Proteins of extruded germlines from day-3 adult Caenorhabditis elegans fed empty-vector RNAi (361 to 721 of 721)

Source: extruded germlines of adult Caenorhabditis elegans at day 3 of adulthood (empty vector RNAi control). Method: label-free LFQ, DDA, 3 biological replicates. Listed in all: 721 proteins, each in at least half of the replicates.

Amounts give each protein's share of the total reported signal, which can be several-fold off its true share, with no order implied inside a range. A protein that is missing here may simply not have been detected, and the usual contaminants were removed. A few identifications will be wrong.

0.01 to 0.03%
Endoplasmic reticulum transmembrane protein (4D656) [G5EBI0]; Acyl-CoA-binding protein homolog 1 (acbp-1) [O01805]; Acyl CoA DeHydrogenase (acdh-3) [O44549]; Cytoplasmic aconitate hydratase (aco-1) [Q23500]; ACid Phosphatase family (acp-6) [Q9GUF2]; Fatty Acid CoA Synthetase family (acs-13) [V6CK48]; Adenylosuccinate synthetase (adss-1) [P91134]; KH domain-containing protein akap-1 (akap-1) [Q09285]; Fructose-bisphosphate aldolase 1 (aldo-1) [P54216]; Alcohol/Ribitol Dehydrogenase family (ard-1) [Q19102]; ADP-ribosylation factor 1-like 2 (arf-1) [Q10943]; ADP-Ribosylation Factor related (arf-3) [G5EFK4]; Aspartic protease 6 (asp-6) [O01530]; ATPase family AAA domain-containing protein 3 (atad-3) [Q20748]; AT hook Transcription Factor family (attf-2) [O17406]; Ataxin-2 homolog (atx-2) [G5ED29]; Transposase (B0513.4) [O45227]; Activator of Hsp90 ATPase AHSA1-like N-terminal domain-containing protein (C01G10.8) [Q93168]; RRM domain-containing protein (C02B10.4) [O44444]; SXP/RAL-2 family protein Ani s 5-like cation-binding domain-containing protein (C06A8.3) [Q17698]; RutC family protein C23G10.2 (C23G10.2) [Q10121]; alanine transaminase (C32F10.8) [O01685].
Chitin-binding type-2 domain-containing protein (C39D10.7) [Q18529]; Cullin-associated NEDD8-dissociated protein 1 (cand-1) [G5ED41]; Chitin-binding domain protein cbd-1 (cbd-1) [O45599]; Transitional endoplasmic reticulum ATPase homolog 2 (cdc-48.2) [P54812]; Ribosome assembly factor mrt4 (CELE_F10E7.5) [Q19302]; Electron transfer flavoprotein subunit beta (CELE_F23C8.5) [Q9TXI4]; Cytochrome c oxidase subunit 4 (CELE_F36A2.7) [P90860]; Insulin-degrading enzyme (CELE_F44E7.4) [Q6A598]; Cytochrome b-c1 complex subunit 8 (CELE_F45H10.2) [O45525]; NADH dehydrogenase [ubiquinone] 1 alpha subcomplex subunit 7 (CELE_F45H10.3) [O02267]; NADH dehydrogenase [ubiquinone] 1 beta subcomplex subunit 10 (CELE_F59C6.5) [Q93831]; phosphoglucomutase (alpha-D-glucose-1,6-bisphosphate-dependent) (CELE_R05F9.6) [Q21742]; Acetyl-CoA C-acetyltransferase (CELE_T02G5.7) [Q22101]; Cytochrome b-c1 complex subunit 7 (CELE_T02H6.11) [Q9N5E4]; RRM domain-containing protein (CELE_T04A8.6) [Q22135]; ANK_REP_REGION domain-containing protein (CELE_T07C4.3) [Q9U376]; Vacuolar protein sorting-associated protein 13 (CELE_T08G11.1) [Q8T3D2]; Fungal lipase-type domain-containing protein (CELE_T21H3.1) [H2KZV5]; Transmembrane protein (CELE_W05F2.3) [Q9TYT8]; Cytochrome c oxidase subunit 4 (CELE_W09C5.8) [Q9U329]; Secreted protein (CELE_Y37D8A.19) [Q9XWU9]; Protein transport protein Sec61 subunit beta (CELE_Y38F2AR.9) [Q95XS2].
Phosphoglucomutase-2 (CELE_Y43F4B.5) [O45934]; NADH dehydrogenase [ubiquinone] 1 alpha subcomplex subunit 8 (CELE_Y54F10AM.5) [Q9BL03]; FH2 domain-containing protein (CELE_Y55F3AM.13) [Q9N362]; NADH dehydrogenase [ubiquinone] 1 alpha subcomplex subunit 2 (CELE_Y63D3A.7) [Q9XWG2]; RNA helicase (CELE_Y65B4A.6) [Q9BL61]; T20D4.11-like domain-containing protein (CELE_ZK105.1) [Q965Z4]; NADH dehydrogenase [ubiquinone] 1 beta subcomplex subunit 6 (CELE_ZK809.3) [Q23597]; C. Elegans Y-box (cey-1) [O62213]; MICOS complex subunit MIC19 (chch-3) [Q21551]; Calponin homology domain-containing protein (chdp-1) [P91027]; CDGSH Iron Sulfur Domain protein homolog (cisd-1) [Q5FC71]; Calmodulin (cmd-1) [O16305]; Calnexin (cnx-1) [P34652]; Probable coatomer subunit beta' (copb-2) [Q20168]; Cytochrome c oxidase subunit 6A, mitochondrial (cox-6A) [Q20779]; Putative cystathionine gamma-lyase 2 (cth-2) [P55216]; CTP synthase (ctps-1) [G5EC98]; Peptidyl-prolyl cis-trans isomerase 5 (cyn-5) [P52013]; YTochrome B (cytb-5.2) [O01816]; Co-chaperone protein daf-41 (daf-41) [Q23280]; DeHydrogenases, Short chain (dhs-12) [G5EG13]; Dynein light chain 1, cytoplasmic (dlc-1) [Q22799].
DihydroLipoamide S-SuccinylTransferase (dlst-1) [O45148]; Dosage compensation protein dpy-30 (dpy-30) [Q10661]; Eukaryotic Initiation Factor (eif-2alpha) [Q9BKU3]; Eukaryotic translation initiation factor 2 subunit 2 (eif-2beta) [Q21230]; Eukaryotic translation initiation factor 3 subunit D (eif-3.D) [P30642]; Eukaryotic translation initiation factor 3 subunit G (eif-3.G) [Q19706]; Eukaryotic translation initiation factor 3 subunit I (eif-3.I) [Q965S8]; Eukaryotic Initiation Factor (eif-3.j) [Q9XWP7]; Eukaryotic translation initiation factor 6 (eif-6) [O62106]; Laminin-like protein epi-1 (epi-1) [Q21313]; Eukaryotic peptide chain release factor subunit 1 (erfa-1) [O16520]; Eukaryotic Release FActor homolog (erfa-3) [O45622]; Moesin/ezrin/radixin homolog 1 (erm-1) [G5EES2]; MICOS complex subunit Mic10 (F54A3.5) [Q9N4K0]; Phenylalanyl Amino-acyl tRNA Synthetase (fars-1) [Q86B36]; Phenylalanine--tRNA ligase beta subunit (fars-3) [Q19713]; Fructose-1,6-BiPhosphatase (fbp-1) [G5EBJ7]; Probable fumarate hydratase, mitochondrial (fum-1) [O17214]; Probable H/ACA ribonucleoprotein complex subunit 1-like protein (garr-1) [Q9TYK1]; Glycine--tRNA ligase (gars-1) [Q10039]; Probable NADH dehydrogenase [ubiquinone] iron-sulfur protein 2, mitochondrial (gas-1) [Q93873]; Rab GDP dissociation inhibitor (gdi-1) [G5EBR1].
Glutamine synthetase (gln-3) [Q2HQL4]; GMP reductase (gmpr-1) [O16294]; Aspartate aminotransferase (got-2.1) [O01804]; Aspartate aminotransferase (got-2.2) [Q17994]; Probable glycerol-3-phosphate dehydrogenase 2 (gpdh-2) [P34517]; Glutathione peroxidase 2 (gpx-2) [O62327]; Glutathione S-transferase P (gst-1) [P10299]; Probable glutathione S-transferase 7 (gst-7) [P91253]; Histone H1.4 (hil-4) [O17536]; Histone H1.5 (hil-5) [O01833]; 4-hydroxyphenylpyruvate dioxygenase (hpd-1) [Q22633]; Hypoxanthine PhosphoRibosylTransferase homolog (hprt-1) [Q9NF11]; Argonaute protein hrde-1 (hrde-1) [Q09249]; Heterogeneous nuclear ribonucleoprotein A1 (hrpa-1) [Q22037]; Heat Shock Protein (hsp-75) [Q2L6Y6]; Histone H2A.V (htz-1) [Q27511]; Eukaryotic translation initiation factor 4E-1 (ife-1) [O45551]; Eukaryotic translation initiation factor 4E-3 (ife-3) [O61955]; Eukaryotic translation initiation factor eIF5B (iffb-1) [G5EGT7]; 2,3-bisphosphoglycerate-independent phosphoglycerate mutase (ipgm-1) [G5EFZ1]; Casein kinase II subunit alpha (kin-3) [P18334]; Putative aminopeptidase W07G4.4 (lap-2) [Q27245].
La-related protein 1 (larp-1) [D5MCN2]; Lipid droplet localized protein (ldp-1) [Q9GZE9]; 32 kDa GBP (lec-2) [Q20684]; Probable galaptin lec-8 (lec-8) [Q09610]; Galectin (lec-9) [G5EC10]; CCR4-NOT transcription complex subunit let-711 (let-711) [Q20937]; Serine/threonine-protein phosphatase 2A catalytic subunit (let-92) [G5EGK8]; LiPid Depleted (lpd-5) [Q9N4L8]; Lysozyme-like protein 1 (lys-1) [O62415]; Protein mago nashi homolog (mag-1) [P49029]; Methionine aminopeptidase 2 (map-2) [H1UBK1]; Microtubule-Associated Protein Homolog (maph-1.2) [A9UJN7]; Calcium-transporting ATPase (mca-3) [Q8MXS0]; DNA replication licensing factor mcm-6 (mcm-6) [P34647]; MonoCarboxylate Transporter family (mct-2) [Q9UAT3]; Myosin regulatory light chain 2 (mlc-2/mlc-1) [P19626]; Myosin, essential light chain (mlc-3) [P53014]; Myosin regulatory light chain (mlc-4) [Q09510]; Large ribosomal subunit protein mL44 (mrpl-44) [P34384]; Mitochondrial Ribosomal Protein, Small (mrps-22) [Q9U3Q0]; Probable NADH dehydrogenase [ubiquinone] 1 alpha subcomplex subunit 5 (ndua-5) [Q18359]; NADH Ubiquinone oxidoreductase Fe-S protein (nduf-5) [Q9N3D9].
Probable NADH dehydrogenase [ubiquinone] iron-sulfur protein 7, mitochondrial (nduf-7) [Q94360]; Probable NADH dehydrogenase [ubiquinone] flavoprotein 2, mitochondrial (nduv-2) [Q20719]; Sodium/potassium-transporting ATPase subunit beta-1 (nkb-1) [Q93235]; Nucleolar GTP-binding protein 1 (nog-1) [O44411]; Putative H/ACA ribonucleoprotein complex subunit 3 (nola-3) [Q9XVR8]; Nuclear Pore complex Protein (npp-12) [P91495]; Guanine nucleotide-binding protein-like 3 homolog (nst-1) [Q21086]; 26S rRNA (cytosine-C(5))-methyltransferase nsun-1 (nsun-1) [Q9TYV5]; Aspergillus NUclear Division related (nud-1) [G5EE74]; NADH dehydrogenase [ubiquinone] 1 alpha subcomplex subunit 10, mitochondrial (nuo-4) [Q21233]; 2-oxoglutarate dehydrogenase, mitochondrial (ogdh-1) [O61199]; Proteasome subunit alpha type-2 (pas-2) [Q27488]; Proteasome subunit beta type (pbs-1) [Q966I8]; Proteasome subunit beta type-2 (pbs-4) [P91477]; Proteasome subunit pbs-5 (pbs-5) [Q9XUV0]; Proteasome subunit beta type-1 (pbs-6) [P34286]; Propionyl Coenzyme A Carboxylase Beta subunit (pccb-1) [Q8WQF1]; Phosphoenolypyruvate CarboxyKinase (pck-1) [O44906]; Proliferating cell nuclear antigen (pcn-1) [O02115]; Pyruvate dehydrogenase E1 component subunit beta, mitochondrial (pdhb-1) [O44451]; Patterned Expression Site (pes-9) [O18000]; Serine/threonine-protein phosphatase Pgam5, mitochondrial (pgam-5) [Q09422].
Protein Up-regulated in Daf-2(Gf) (pud-1.2) [G5EET8]; 5C820 (pud-3) [G5EEV5]; PUF (Pumilio/FBF) domain-containing (puf-3) [Q9U2G4]; Putative ATP synthase subunit f, mitochondrial (R53.4) [Q22021]; Ras-related protein rab-11.1 (rab-11.1) [O01803]; Probable arginine--tRNA ligase, cytoplasmic (rars-1) [Q19825]; DEAD-box ATP-dependent RNA helicase rde-12 (rde-12) [P90897]; Regulator of Microtubule Dynamics (rmd-2) [B2D6P1]; Receptor Mediated Endocytosis (rme-1) [Q86S80]; RNP (RRM RNA binding domain) containing (rnp-3) [Q21323]; RNA-binding protein rnp-4 (rnp-4) [Q21832]; Ribonucleoside-diphosphate reductase large subunit (rnr-1) [Q03604]; Probable replication factor A 73 kDa subunit (rpa-1) [Q19537]; Large ribosomal subunit protein uL23A (rpl-23A.1) [P48162]; 60S ribosomal protein L29 (rpl-29) [O45226]; 26S proteasome non-ATPase regulatory subunit 4 (rpn-10) [O61742]; 26S proteasome non-ATPase regulatory subunit 8 (rpn-12) [Q23449]; Proteasomal ubiquitin receptor ADRM1 homolog (rpn-13) [Q09289]; 26S proteasome non-ATPase regulatory subunit 6 (rpn-7) [Q20585]; Proteasome Regulatory Particle, Non-ATPase-like (rpn-8) [O61792]; Ribosomal Protein, Small subunit (rps-29) [P90983]; 40S ribosomal protein S30 (rps-30) [Q18231].
Probable 26S proteasome regulatory subunit 4 (rpt-2) [O16368]; 26S protease regulatory subunit 6A (rpt-5) [O76371]; Probable splicing factor, arginine/serine-rich 3 (rsp-3) [Q9NEW6]; RuvB-like 1 (ruvb-1) [O17607]; RuvB-like 2 (ruvb-2) [Q9GZH2]; Probable S-adenosylmethionine synthase 3 (sams-3/sams-4/sams-5) [P50305]; Suppressor of aph-1 (sao-1) [C6KRN1]; Probable serine--tRNA ligase, cytoplasmic (sars-1) [Q18678]; Succinate dehydrogenase [ubiquinone] iron-sulfur subunit, mitochondrial (sdhb-1) [Q09545]; Peroxidase skpo-1 (skpo-1) [Q20616]; Small ubiquitin-related modifier (smo-1) [P55853]; Probable small nuclear ribonucleoprotein F (snr-5) [P34659]; Probable small nuclear ribonucleoprotein G (snr-7) [Q9N4G9]; Superoxide dismutase [Cu-Zn] (sod-1) [P34697]; SaPosin-like Protein family (spp-10) [Q4JFH6]; UDP-glucose 6-dehydrogenase (sqv-4) [Q19905]; Acidic leucine-rich nuclear phosphoprotein 32-related protein 2 (T19H12.2) [O01615]; Inosine-5'-monophosphate dehydrogenase (T22D1.3) [Q9GZH3]; 6-phosphogluconate dehydrogenase, decarboxylating (T25B9.9) [Q17761]; Transaldolase (tald-1) [Q966C7]; Tubulin alpha-2 chain (tba-2) [P34690]; Tubulin alpha chain (tba-7) [O18154].
Probable mitochondrial import inner membrane translocase subunit tin-44 (tin-44) [O02161]; Mitochondrial import receptor subunit TOM40 homolog (tomm-40) [Q18090]; Tripeptidyl-peptidase 2 (tpp-2) [Q09541]; TRanslocon-Associated Protein (trap-1) [Q95XT5]; Ras-related protein Rab-2 (unc-108) [O01577]; V-type proton ATPase 16 kDa proteolipid subunit 2/3 (vha-2) [P34546]; V-type proton ATPase subunit E (vha-8) [Q95X44]; Worm AIF (Apoptosis inducing factor) Homolog (wah-1) [Q9U229]; Tryptophanyl(W) Amino-acyl tRNA Synthetase (wars-1) [G5EDY2]; Putative H/ACA ribonucleoprotein complex subunit 2-like protein (Y48A6B.3) [Q9XXD4]; Receptor expression-enhancing protein (yop-1) [Q9N4G8].

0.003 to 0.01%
ABC transporter, class E (abce-1) [Q9U2K8]; ATP-citrate synthase (acly-2) [P90731]; Alcohol dehydrogenase class-3 (adh-5) [Q17335]; Aurora/Ipl1 Related kinase (air-1) [G5EDL3]; Apoptosis-linked gene 2-interacting protein X 1 (alx-1) [P34552]; SUMO-activating enzyme subunit aos-1 (aos-1) [Q17820]; Actin-Related Proteins (arp-1) [Q9NA98]; Probable ATP synthase subunit g 2, mitochondrial (asg-2) [Q18803]; ATLastiN (Endoplasmic reticulum GTPase) related (atln-1) [Q9BMU4]; Complex I-B14.7 (B0491.5) [Q17512]; Glutathione S-transferase omega (C02D5.4) [D7SFI3]; RRM domain-containing protein (C25A1.4) [Q9XVS2]; CCHC-type domain-containing protein (C27B7.5) [Q18244]; Probable UDP-N-acetylglucosamine pyrophosphorylase (C36A4.4) [Q18493]; SXP/RAL-2 family protein Ani s 5-like cation-binding domain-containing protein (C42D4.1) [Q18577]; Cysteinyl Amino-acyl tRNA Synthetase (cars-1) [A0A061ACL3]; Cytidine deaminase (cdd-2) [Q20628]; CaDmium Responsive (cdr-4) [G5EDZ7]; K Homology domain-containing protein (CELE_E02D9.1) [Q8MXD9]; Cytochrome c oxidase polypeptide VIIc (CELE_F26E4.6) [O18687]; Mitochondrial import inner membrane translocase subunit Tim21 (CELE_F32A11.1) [O62198]; GOLD domain-containing protein (CELE_F47G9.1) [Q20546]; fumarate reductase (NADH) (CELE_F48E8.3) [Q09567]; Translation initiation factor IF-2 (CELE_F49E2.5) [Q8I4I3]; Transmembrane protein (CELE_F56A8.3) [O45574]; Translocon-associated protein subunit beta (CELE_K08F4.3) [Q21352]; TAil-Anchored Protein (CELE_M05D6.6) [Q21525].
RRM domain-containing protein (CELE_R09B3.2) [O45712]; 1,4-alpha-glucan branching enzyme (CELE_T04A8.7) [Q22137]; legumain (CELE_T28H10.3) [G5EBF4]; Sigma non-opioid intracellular receptor 1 (CELE_W08F4.3) [O02109]; DeHydrogenases, Short chain (CELE_Y47G6A.21) [Q9BL81]; NADH dehydrogenase [ubiquinone] 1 alpha subcomplex subunit 9, mitochondrial (CELE_Y53G8AL.2) [Q9N3H3]; Slit-like 3 protein (CELE_Y53H1B.2) [G5EDV7]; GOLD domain-containing protein (CELE_Y60A3A.9) [Q9U1Z4]; FIP (Fungus-Induced Protein) Related (CELE_ZK813.3) [Q23604]; CDGSH Iron Sulfur Domain protein homolog (cisd-3.2) [Q9BKQ9]; C-type LECtin (clec-63) [O45444]; Coatomer subunit alpha (copa-1) [Q9N4H7]; Probable coatomer subunit gamma (copg-1) [Q22498]; Cathepsin Z-1 (cpz-1) [G5EGP8]; Conserved regulator of innate immunity protein 3 (cri-3) [Q21018]; Cytochrome c oxidase subunit 2 (ctc-2) [P24894]; Centromere/kinetochore protein zw10 homolog (czw-1) [Q19642]; Mitochondrial import inner membrane translocase subunit Tim8 (ddp-1) [Q9N408]; DEAD boX helicase homolog (ddx-27) [Q95XM9]; Glutathione-independent glyoxalase DJR-1.1 (djr-1.1) [P90994]; DNaJ domain (Prokaryotic heat shock protein) (dnj-19) [O16303]; Dipeptidyl Peptidase Four (IV) family (dpf-4) [Q19086]; Dipeptidyl Peptidase Four (IV) family (dpf-5) [Q9TYX1]; Dipeptidyl peptidase 3 (dpt-1) [Q9U3K7]; Dietary Restriction Response (WT but not eat-2 lifespan increased) (drr-2) [O45781]; Probable enoyl-CoA hydratase, mitochondrial (ech-6) [P34559]; Yeast Enhancer of DeCapping homolog (edc-3) [Q21740].
EMC Endoplasmic Membrane protein Complex (Yeast EMC) homolog (emc-2) [O76630]; Emerin homolog 1 (emr-1) [O01971]; Erlin (erl-1) [A3QMC6]; Putative deoxyribose-phosphate aldolase (F09E5.3) [Q19264]; Uncharacterized protein F13E6.1 (F13E6.1) [P55326]; Probable phosphoserine aminotransferase (F26H9.5) [P91856]; Mitochondrial import inner membrane translocase subunit tim-16 (F45G2.8) [O62250]; FAM161 homolog famh-136 (famh-136) [P30629]; Fatty Acid/Retinol binding protein (far-6) [Q9XUB7]; Glutaredoxin-1 (glrx-10) [Q9N456]; Glutaredoxin 3 (glrx-3) [H2KZJ5]; Aspartate aminotransferase, cytoplasmic (got-1.2) [Q22067]; G Protein, Gamma subunit (gpc-2) [G5ECT6]; Probable glycerol-3-phosphate dehydrogenase, mitochondrial (gpdh-3) [P90795]; Glycogen [starch] synthase (gsy-1) [Q9U2D9]; HoloCentric chromosome binding Protein (hcp-1) [O76447]; Spliceosome RNA helicase DDX39B homolog (hel-1) [Q18212]; MICOS complex subunit MIC60-2 (immt-2) [Q9XXN2]; Casein kinase I isoform alpha (kin-19) [P42168]; Kynureninase (kynu-1) [Q18026]; LAMinin related. See also lmb (lam-1) [O44565]; Laminin-like protein lam-2 (lam-2) [Q18823]; L-lactate dehydrogenase (ldh-1) [Q27888]; rRNA biogenesis protein RRP5 (let-716) [Q18038]; Very-long-chain 3-oxooacyl-coA reductase let-767 (let-767) [Q09517]; LAMP family protein lmp-1 (lmp-1) [Q11117]; Ubiquitin carboxyl-terminal hydrolase (math-33) [G3MU81].
Mitotic chromosome and X-chromosome-associated protein mix-1 (mix-1) [Q09591]; Myosin-2 essential light chain (mlc-5) [Q9XVI9]; Mitochondrial Ribosomal Protein, Large (mrpl-12) [O18180]; Mitochondrial Ribosomal Protein, Small (mrps-11) [Q23155]; Small ribosomal subunit protein bS16m (mrps-16) [Q10129]; Single-stranded DNA-binding protein, mitochondrial (mtss-1) [P34496]; Asparagine--tRNA ligase, cytoplasmic (nars-1) [Q19722]; Probable NADH dehydrogenase [ubiquinone] 1 alpha subcomplex subunit 12 (ndua-12) [Q9N2W7]; Non-muscle MYosin (nmy-1) [Q20641]; Nuclear pore complex protein Nup98-Nup96 (npp-10) [G5EEH9]; NADH Ubiquinone Oxidoreductase (nuo-3) [O18236]; Protein disulfide-isomerase A6 homolog (pdi-6) [Q11067]; PERMeable eggshell (perm-1) [Q22090]; Probable prefoldin subunit 4 (pfd-4) [Q17435]; Prion-like-(Q/N-rich)-domain-bearing protein (pqn-52) [G5EER0]; Prion-like-(Q/N-rich)-domain-bearing protein (pqn-53) [Q21793]; Piwi-like protein (prg-1) [P90786]; Pre-mRNA-processing factor 19 (prp-19) [Q10051]; Ras-related protein rab-6.2 (rab-6.2/rab-6.1) [Q22782]; RAB family (rab-7) [Q23146]; mRNA export factor rae-1 (rae-1) [Q93454]; Probable nuclear transport factor 2 (ran-4) [Q21735]; Retrotransposon-like protein 1 (retr-1) [P34431]; Ras-like GTP-binding protein rhoA (rho-1) [Q22038]; Receptor Mediated Endocytosis (rme-2) [V6CIR8]; RNA-binding protein RO60 (rop-1) [Q27274]; Ribosome biogenesis regulatory protein homolog (rrsr-1) [Q9XVT0].
Spliceosome associated factor 3, U4/U6 recycling protein (sart-3) [Q17430]; Sensory AXon guidance (sax-7) [Q18100]; Mitochondrial import inner membrane translocase subunit TIM50 (scpl-4) [Q22647]; Succinate dehydrogenase [ubiquinone] flavoprotein subunit, mitochondrial (sdha-1) [Q09508]; Suppressor/enhancer of lin-12 protein 9 (sel-9) [O17528]; FACT complex subunit spt-16 (spt-16) [Q9N5R9]; Signal recognition particle subunit SRP72 (srpa-72) [P91240]; Serrate RNA effector molecule homolog (srrt-1) [Q966L5]; Pre-rRNA-processing protein TSR1 homolog (tag-151) [Q19329]; mRNA cap guanine-N(7) methyltransferase (tag-72) [Q9XVS1]; Transbilayer Amphipath Transporters (Subfamily IV P-type ATPase) (tat-4) [Q7JPE4]; Mitochondrial import inner membrane translocase subunit tim-13 (tin-13) [O45319]; Mitochondrial import receptor subunit tomm-70 (tomm-70) [Q02335]; TransThyretin-Related family domain (ttr-51) [O62289]; Ubiquitin-conjugating enzyme E2 13 (ubc-13) [Q95XX0]; SUMO-conjugating enzyme UBC9 (ubc-9) [Q95017]; Ubiquitin carboxyl-terminal hydrolase ubh-4 (ubh-4) [Q09444]; Troponin I 2 (unc-27) [Q9GYF1]; Protein unc-87 (unc-87) [P37806]; UreidoPropionase Beta (upb-1) [Q19437]; Enoyl-[acyl-carrier-protein] reductase, mitochondrial (W09H1.5) [O45903]; Putative phospholipase B-like 1 (Y37D8A.2) [Q9XWV2]; Uncharacterized protein Y92H12BR.3 (Y92H12BR.3) [Q9BPN8]; Probable dolichyl-diphosphooligosaccharide--protein glycosyltransferase subunit 3 (ZK686.3) [P34669]; Zinc finger protein ztf-7 (ztf-7) [Q20448].

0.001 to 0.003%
adenosine deaminase (C06G3.5) [Q86NI2]; Cell Division Cycle related (cdc-5l) [G5EFC4]; Ig-like domain-containing protein (CELE_K11B4.1) [G5ECC9]; Mitochondrial ornithine transporter 1 (CELE_T10F2.2) [Q10050]; Probable replication factor C subunit 5 (F44B9.8) [P34429]; Alpha-(1,3)-fucosyltransferase fut-3 (fut-3) [G5EFP5]; HoloCentric chromosome binding Protein (hcp-2) [Q22257]; MICOS complex subunit MIC60-1 (immt-1) [Q22505]; Innexin-14 (inx-14) [O62136]; Putative serine protease K12H4.7 (K12H4.7) [P34528]; 32 kDa beta-galactoside-binding lectin lec-3 (lec-3) [Q09581]; Ankyrin repeat and KH domain-containing protein mask-1 (mask-1) [Q21920]; MICOS complex subunit MIC27 (moma-1) [Q21154]; Nuclear Pore complex Protein (npp-1) [Q9U3C1]; Phenylalanine-4-hydroxylase (pah-1) [P90925]; Protein patched homolog 1 (ptc-1) [Q09614]; Probable splicing factor, arginine/serine-rich 6 (rsp-6) [Q18409]; SR Protein (Splicing factor) (rsp-8) [Q9XTZ2]; V-type proton ATPase 16 kDa proteolipid subunit c 1 (vha-1) [Q21898].